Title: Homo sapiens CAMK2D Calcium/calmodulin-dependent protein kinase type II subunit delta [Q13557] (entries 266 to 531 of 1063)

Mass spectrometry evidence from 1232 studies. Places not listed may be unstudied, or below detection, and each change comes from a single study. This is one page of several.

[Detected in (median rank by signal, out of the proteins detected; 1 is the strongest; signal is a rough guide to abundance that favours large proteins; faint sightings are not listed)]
- HFFF-TERT fibroblasts [#1400 of 6900 (2 studies, 1000 to 1700)]
- A549 cells (Homo sapiens with Influenza A virus) [#1400 of 7100 (4 studies, 910 to 2800)]
- HFFF-TERT fibroblasts (Homo sapiens with human cytomegalovirus) [#1300 of 5800 (1 study)]
- 22Rv1 cells [#1200 of 5200 (7 studies, 920 to 1800)]
- hTERT-BJ-5ta fibroblasts [#820 of 2300 (1 study)]
- gastric tumor stroma [#670 of 1500 (1 study)]
- bone marrow stromal stem cells [#1000 of 3700 (1 study)]
- frontal lobe [#920 of 3000 (1 study)]
- SW480 and SW620 cells [#1000 of 3700 (1 study)]
- ileum [#1000 of 3500 (1 study)]
- MKN45 cells [#840 of 2400 (1 study)]
- HCCLM3 cells [#1300 of 5800 (1 study)]
- thyroid gland [#1100 of 4100 (2 studies, 1000 to 1100)]
- internal thoracic artery endothelial cells [#940 of 3000 (1 study)]
- fibroblasts (Homo sapiens with human cytomegalovirus) [#1400 of 6600 (1 study)]
- ascending colon [#810 of 2300 (1 study)]
- primary hepatocytes [#1300 of 5400 (2 studies)]
- right ventricle myocardium [#880 of 2600 (1 study)]
- ARPE-19 cells [#1400 of 6600 (2 studies, 1300 to 1500)]
- endothelial colony forming cells [#1600 of 8300 (1 study)]
- ileal surface epithelium [#560 of 1100 (1 study)]
- cardiac fibroblasts [#980 of 3200 (2 studies, 830 to 1100)]
- iPSC-derived neural cells [#1600 of 8300 (1 study)]
- osteosarcoma cells [#1500 of 7100 (1 study)]
- pancreatic tumor [#1200 of 5100 (4 studies, 890 to 1500)]
- colon [#1100 of 4300 (9 studies, middle half 910 to 1200)]
- paraganglioma [#1000 of 3500 (1 study)]
- cardiac endothelial cells [#1600 of 8400 (1 study)]
- RD cells (Homo sapiens with Enterovirus A71) [#900 of 2600 (1 study)]
- THP-1 cells [#1300 of 5100 (15 studies, middle half 1100 to 2100)]
- LP-1 cells [#1600 of 8100 (1 study)]
- melanoma [#1500 of 7300 (3 studies, 1400 to 3100)]
- HT-29 cells [#1500 of 7100 (6 studies, 1100 to 2100)]
- thyroid [#770 of 1900 (1 study)]
- carotid atherosclerotic plaque [#980 of 3000 (2 studies, 690 to 1300)]
- NB1 cells [#1600 of 8300 (2 studies, 1100 to 2100)]
- ovarian carcinoma [#1200 of 4400 (1 study)]
- RH36 cells [#1200 of 4300 (1 study)]
- brain endothelial cells [#1700 of 8500 (1 study)]
- kidney endothelial cells [#1700 of 8500 (1 study)]
- skin organoid epidermis [#1500 of 7100 (1 study)]
- Burkitt lymphoma tumor [#1300 of 4900 (1 study)]
- type 2 skeletal muscle fibers [#790 of 1900 (1 study)]
- 1321N1 cells [#1900 of 11000 (1 study)]
- A549 cells (Homo sapiens with Human adenovirus C serotype 5) [#1400 of 5600 (1 study)]
- Hs 766T cells [#890 of 2400 (2 studies, 880 to 910)]
- GSC456 glioblastoma stem cells [#1500 of 7000 (1 study)]
- Huh7 cells (Homo sapiens with SARS coronavirus) [#1500 of 6500 (1 study)]
- A549 cells [#1400 of 6200 (28 studies, middle half 1200 to 1800)]
- kidney tubulointerstitium [#1500 of 6800 (1 study)]
- memory T cells [#1400 of 5500 (1 study)]
- Huh7 cells [#1600 of 7400 (9 studies, middle half 1200 to 1900)]
- CD4+ CAR-T cells [#1300 of 5100 (1 study)]
- liver metastasis [#1600 of 7000 (1 study)]
- KM12 cells [#1400 of 5500 (2 studies, 1200 to 1600)]
- aortic endothelial cells [#1500 of 6100 (2 studies, 1400 to 1500)]
- HepaRG cells [#890 of 2300 (2 studies, 790 to 1000)]
- ovarian tumor [#1600 of 7300 (3 studies, 1500 to 2700)]
- diffuse intrinsic pontine glioma cells [#960 of 2600 (1 study)]
- iPSC-derived microglia [#1300 of 4800 (4 studies, 900 to 1500)]
- HCT116 cells [#1400 of 5700 (29 studies, middle half 1000 to 1900)]
- colon submucosa/wall [#1000 of 3000 (1 study)]
- MFM223 and MDA-MB-231 cells [#1600 of 6900 (1 study)]
- colorectal adenoma [#1400 of 5200 (2 studies, 1100 to 1700)]
- dorsolateral prefrontal cortex [#1000 of 2800 (1 study)]
- meningioma [#620 of 1100 (1 study)]
- HGEK-16 gingival keratinocytes (Homo sapiens with Aggregatibacter aphrophilus) [#1100 of 3300 (1 study)]
- HPNE cells [#1300 of 4900 (1 study)]
- mammary gland [#590 of 950 (1 study)]
- bronchial epithelial cells [#1400 of 5500 (1 study)]
- SaOS-2 cells [#1400 of 5400 (2 studies, 800 to 2000)]
- SW620 cells [#1600 of 6500 (5 studies, 1200 to 3100)]
- HPAC cells [#940 of 2400 (3 studies, 470 to 1100)]
- Caco-2 cells [#1300 of 4500 (5 studies, 520 to 1900)]
- KGN cells [#1200 of 4100 (3 studies, 830 to 1600)]
- A549 cells (Homo sapiens with Severe acute respiratory syndrome coronavirus 2) [#1200 of 4100 (4 studies, 950 to 2000)]
- HGEK-16 gingival keratinocytes (Homo sapiens with Aggregatibacter actinomycetemcomitans) [#1100 of 3300 (1 study)]
- HGEK-16 gingival keratinocytes [#1100 of 3100 (1 study)]
- myoblasts [#1000 of 2700 (2 studies, 760 to 1300)]
- pancreatic stroma [#1400 of 5300 (1 study)]
- HD-MB03 cells [#1300 of 4300 (2 studies, 320 to 2300)]
- A-498 cells [#1400 of 5300 (2 studies, 1300 to 1600)]
- astrocytes [#1200 of 4000 (3 studies, 850 to 1300)]
- CD8+ T cells [#960 of 2400 (2 studies, 880 to 1000)]
- subcutaneous adipose tissue [#1200 of 3900 (3 studies, 850 to 1700)]
- fibroblastic foci [#1000 of 2700 (1 study)]
- oral squamous cell carcinoma [#1300 of 4600 (1 study)]
- Huh7 cells (Homo sapiens with MERS coronavirus) [#1700 of 6900 (1 study)]
- epiretinal membrane [#680 of 1200 (1 study)]
- lung tumor [#1400 of 4700 (5 studies, 710 to 1900)]
- colorectal tumor [#1300 of 4000 (5 studies, 930 to 1600)]
- SK-N-SH cells (Homo sapiens with West Nile virus) [#1100 of 3200 (1 study)]
- SK-N-SH cells (Homo sapiens with Japanese encephalitis virus) [#1100 of 3200 (1 study)]
- glioblastoma stem cells [#1100 of 2900 (2 studies, 910 to 1300)]
- liver [#1400 of 4700 (20 studies, middle half 1200 to 1600)]
- naive T cells [#1500 of 5400 (1 study)]
- umbilical vein endothelial cells [#1500 of 5400 (5 studies, 1200 to 1900)]
- teratoma [#1200 of 3400 (1 study)]
- pancreatic tumor epithelium [#1200 of 3200 (1 study)]
- SK-N-SH cells [#1200 of 3300 (1 study)]
- LX-2 cells [#1800 of 7300 (2 studies, 1100 to 2400)]
- U2OS cells [#1700 of 6400 (15 studies, middle half 1300 to 2300)]
- OECM-1 cells [#1700 of 6700 (1 study)]
- blood outgrowth endothelial cells [#1900 of 8300 (1 study)]
- bronchial epithelial cells (Homo sapiens with Severe acute respiratory syndrome-related coronavirus) [#1500 of 5400 (1 study)]
- HSMM-C3 cells [#1300 of 4100 (1 study)]
- induced regulatory T cells [#1200 of 3500 (1 study)]
- ABC-1 cells [#1200 of 3300 (1 study)]
- cerebellar cortex [#810 of 1500 (1 study)]
- type 1 skeletal muscle fibers [#910 of 1900 (1 study)]
- monocyte-derived macrophages [#1600 of 5700 (7 studies, 980 to 3200)]
- Purkinje cells [#1200 of 3400 (1 study)]
- differentiated neurons [#1200 of 3200 (1 study)]
- adipocytes [#1300 of 3700 (2 studies, 560 to 2000)]
- choroid plexus organoids [#1700 of 6300 (1 study)]
- epithelium overlying fibroblastic foci [#1100 of 2500 (1 study)]
- HGEK-16 gingival keratinocytes (Homo sapiens with Aggregatibacter aphrophilus with Aggregatibacter actinomycetemcomitans) [#1200 of 3300 (1 study)]
- pancreatic β-like cell spheroids [#1000 of 2400 (1 study)]
- SK-MEL-28 cells [#2200 of 11000 (1 study)]
- CD4+CCR6+ T cells [#1500 of 5000 (1 study)]
- kidney cortex [#1700 of 6200 (1 study)]
- kidney [#1300 of 3600 (6 studies, 1000 to 2100)]
- duodenum [#740 of 1200 (1 study)]
- infrarenal aorta [#1000 of 2300 (1 study)]
- BE(2)-C cells [#1600 of 5400 (2 studies, 1500 to 1700)]
- induced neurons [#1800 of 6700 (4 studies, 1100 to 3300)]
- C3A cells [#1300 of 3400 (1 study)]
- lung microvascular endothelial cells [#1500 of 4600 (1 study)]
- T cells [#1400 of 4200 (6 studies, 530 to 2200)]
- H1299 cells [#1900 of 7300 (3 studies, 1300 to 2100)]
- THP-1 cells (Homo sapiens with Mycobacterium marinum) [#1200 of 3100 (1 study)]
- urinary bladder [#1500 of 4600 (1 study)]
- Calu-3 cells (Homo sapiens with Severe acute respiratory syndrome coronavirus 2) [#1900 of 7400 (4 studies, 1500 to 2200)]
- HAP1 cells [#1800 of 7100 (9 studies, middle half 1700 to 2300)]
- NUGC cells [#1000 of 2200 (1 study)]
- mature monocyte-derived dendritic cells (Homo sapiens with human herpesvirus 1) [#1400 of 3800 (1 study)]
- anus [#1100 of 2600 (1 study)]
- thymus [#1200 of 3100 (1 study)]
- esophagus [#1300 of 3400 (5 studies, 660 to 2000)]
- prostate cancer organoids [#1900 of 7100 (1 study)]
- cerebrospinal fluid [#770 of 1200 (6 studies, 630 to 1100)]
- monocyte-derived mature dendritic cells (Homo sapiens with Human alphaherpesvirus 1) [#1400 of 3900 (1 study)]
- prostate tumor xenograft [#870 of 1500 (1 study)]
- K029A cells [#1800 of 6300 (1 study)]
- SK-MEL-147 cells [#2000 of 8000 (1 study)]
- Merkel cell carcinoma xenograft tumor (Homo sapiens with Mus musculus) [#2300 of 11000 (1 study)]
- NCI-H838 cells [#1300 of 3100 (1 study)]
- exocrine pancreas [#1700 of 5800 (2 studies, 1600 to 1800)]
- cultured breast cell line [#1900 of 6900 (1 study)]
- Huh-7 Lunet cells [#1200 of 2700 (1 study)]
- DU145 cells [#1800 of 6200 (2 studies, 1600 to 2000)]
- uterine fluid [#1100 of 2400 (1 study)]
- SH-SY5Y cells [#2000 of 7300 (12 studies, middle half 1800 to 2200)]
- lymphoma cell lines [#2200 of 9100 (1 study)]
- SD-1 cells [#1700 of 5700 (1 study)]
- kidney tubules [#1600 of 5000 (1 study)]
- UPMD2 cells [#1300 of 3200 (1 study)]
- PC-3 cells [#1800 of 6400 (9 studies, middle half 1500 to 1900)]
- bronchial epithelial cells (Homo sapiens with Severe acute respiratory syndrome coronavirus 2) [#1700 of 5400 (1 study)]
- fibroblasts (Homo sapiens with Human betaherpesvirus 5) [#1900 of 6900 (1 study)]
- liver sinusoidal endothelial cells [#1900 of 6800 (1 study)]
- mature monocyte-derived dendritic cells (Homo sapiens with human herpesvirus 2) [#1400 of 3800 (1 study)]
- renal proximal tubular epithelial cells (Homo sapiens with BK polyomavirus) [#2000 of 7500 (1 study)]
- renal proximal tubular epithelial cells [#2000 of 7500 (1 study)]
- pancreatic tumor stroma [#1000 of 1900 (1 study)]
- OCI-AML5 cells [#1800 of 5900 (1 study)]
- menstrual blood-derived mesenchymal stem cells [#830 of 1300 (1 study)]
- Calu-3 cells [#2000 of 7400 (2 studies, 1800 to 2200)]
- HEK293 Flp-In cells [#2100 of 8400 (1 study)]
- Panc 10.05 cells [#1700 of 5500 (1 study)]
- sonicate fluid [#1200 of 2700 (1 study)]
- visceral adipose tissue [#1100 of 2400 (2 studies, 760 to 1500)]
- terminal ileum [#920 of 1500 (1 study)]
- HepG2 cells [#1800 of 6200 (19 studies, middle half 1600 to 2300)]
- left ventricle myocardium [#1200 of 2700 (2 studies, 720 to 1800)]
- Panc-1 cells [#1800 of 5900 (7 studies, 990 to 2000)]
- pancreas [#1600 of 4400 (4 studies, 1500 to 1600)]
- HUVEC [#1900 of 6300 (6 studies, 1100 to 2700)]
- NCI-H2030 cells [#1800 of 5600 (2 studies, 1100 to 2400)]
- pluripotent stem cells [#1800 of 5600 (1 study)]
- glomerulus [#1300 of 2900 (2 studies, 830 to 1800)]
- breast tumor [#1600 of 4600 (5 studies, 1100 to 2200)]
- SUM159PT cells [#1800 of 5600 (5 studies, 1600 to 2700)]
- PNT1A cells [#1700 of 5300 (1 study)]
- skin [#1400 of 3600 (8 studies, middle half 1300 to 1700)]
- coronary artery endothelial cells [#1500 of 3900 (4 studies, 1300 to 2100)]
- neuroblastoma cells [#1200 of 2700 (2 studies, 1100 to 1400)]
- anterior lens capsule [#1800 of 5500 (1 study)]
- SUIT-2.028 cells [#1000 of 1700 (1 study)]
- A375 cells [#1900 of 5900 (14 studies, middle half 1600 to 2100)]
- mature monocyte-derived dendritic cells [#1500 of 3800 (1 study)]
- Huh7 cells (Homo sapiens with Zika virus) [#1000 of 1800 (1 study)]
- CD8+ CAR-T cells [#1900 of 6400 (1 study)]
- Huh7 cells (Homo sapiens with Dengue virus) [#1000 of 1800 (1 study)]
- LUHMES cells [#1700 of 4700 (2 studies, 1100 to 2300)]
- pancreatic islets [#1700 of 4700 (3 studies, 950 to 1900)]
- A549-ACE2 cells (Homo sapiens with Severe acute respiratory syndrome-related coronavirus) [#1900 of 5700 (1 study)]
- VCaP cells [#1900 of 6300 (2 studies, 1700 to 2200)]
- monocyte-derived mature dendritic cells (Homo sapiens with Human alphaherpesvirus 2) [#1500 of 3900 (1 study)]
- skull bone marrow [#1600 of 4300 (1 study)]
- umbilical cord blood [#1200 of 2200 (1 study)]
- motor cortex [#1400 of 3000 (1 study)]
- PeTa cells [#1500 of 3700 (1 study)]
- AC16 cells [#2000 of 6500 (2 studies, 1500 to 2500)]
- proximal colon [#980 of 1600 (1 study)]
- HPAF-II cells [#1500 of 3800 (2 studies, 1300 to 1800)]
- MDA-MB-231 cells [#1700 of 4500 (33 studies, middle half 1300 to 2200)]
- D283 Med cells [#2400 of 9600 (1 study)]
- urine [#1200 of 2100 (2 studies, 990 to 1300)]
- BEAS-2B cells [#1800 of 5200 (2 studies, 1600 to 2100)]
- NCI-H1975 cells [#1900 of 5500 (2 studies, 1100 to 2600)]
- proximal tubular epithelial cells [#2000 of 6400 (1 study)]
- SUIT-2 cells [#1200 of 2300 (2 studies, 1100 to 1300)]
- activated CD4+ T cells [#1500 of 3400 (1 study)]
- lung airway cells [#970 of 1500 (1 study)]
- iPSC-derived podocytes [#1500 of 3400 (1 study)]
- olfactory mucosa [#1500 of 3300 (1 study)]
- giant cell tumor of bone cells [#2100 of 7000 (1 study)]
- cortical plate [#1300 of 2600 (1 study)]
- tear fluid [#1400 of 3000 (5 studies, 980 to 1500)]
- luminal progenitor cells [#1900 of 5800 (1 study)]
- Capan-2 cells [#1800 of 4900 (1 study)]
- SK-N-BE(2) cells [#2100 of 6600 (2 studies, 1800 to 2300)]
- bile duct [#1700 of 4600 (1 study)]
- regulatory T cells [#1400 of 3100 (1 study)]
- distal colon [#1000 of 1600 (1 study)]
- adrenal medulla [#1300 of 2400 (1 study)]
- pancreatic cancer cells [#1800 of 5100 (2 studies, 1500 to 2200)]
- A549 cells (Homo sapiens with Influenza B virus) [#1900 of 5300 (1 study)]
- H226 cells [#1500 of 3100 (1 study)]
- AML cells [#2100 of 6300 (2 studies, 1600 to 2600)]
- dermal microvascular endothelial cells [#2100 of 6700 (2 studies, 1200 to 3100)]
- SNU-387 cells [#2100 of 6300 (2 studies, 1500 to 2600)]
- HMEC-1 cells [#1500 of 3300 (1 study)]
- MDA-MB-435 cells [#1200 of 2000 (1 study)]
- MelJuSo cells [#1900 of 5000 (2 studies, 1800 to 2000)]
- CD3+ T cells [#1500 of 3100 (1 study)]
- NCH82 cells [#1300 of 2600 (1 study)]
- gastric tumor tissue immune cells [#1100 of 1600 (1 study)]
- hepatocytes [#1600 of 3500 (7 studies, 1200 to 1800)]
- meninges [#1500 of 3100 (1 study)]
- monocyte-derived mature dendritic cells [#1700 of 3900 (1 study)]
- HFFF2 cells (Homo sapiens with Human betaherpesvirus 5) [#2200 of 6800 (1 study)]
- cholangiocytes [#2300 of 7500 (1 study)]
- 451Lu cells [#1700 of 4000 (1 study)]
- myotubes [#1300 of 2500 (3 studies, 830 to 1400)]
- SW1990 cells [#2200 of 7000 (1 study)]
- MCF10A cells [#1800 of 4500 (10 studies, middle half 1500 to 2600)]
- iPSC-derived macrophages [#1800 of 4500 (4 studies, 830 to 3400)]
- QBI-293 cells [#2300 of 7000 (1 study)]
- WM-266-4 cells [#1300 of 2500 (1 study)]
- esophageal epithelium [#1400 of 2500 (1 study)]
- conventional CD4+ T cells [#1500 of 3000 (1 study)]
- alveolar type 2 epithelial cells [#1400 of 2600 (1 study)]
- Ewing sarcoma cells [#2300 of 7300 (1 study)]
- circulating osteoprogenitor cells [#1500 of 2900 (1 study)]
- MEL202 R625G-DEG cells [#2400 of 7900 (1 study)]
- OMM2.5 cells [#1600 of 3400 (1 study)]
- trigeminal ganglion [#1300 of 2300 (1 study)]
- DLD-1 cells [#1700 of 3800 (9 studies, middle half 1400 to 1700)]
- endometrium [#1700 of 4000 (1 study)]
- brain microvascular endothelial cells [#1900 of 4900 (5 studies, 1600 to 2000)]
- oral squamous cell carcinoma tissue [#1100 of 1700 (1 study)]
- carotid artery [#1300 of 2200 (1 study)]
- KG-1a cells [#2100 of 6000 (1 study)]
- iPSC-derived neurons [#2300 of 6900 (5 studies, 1800 to 3300)]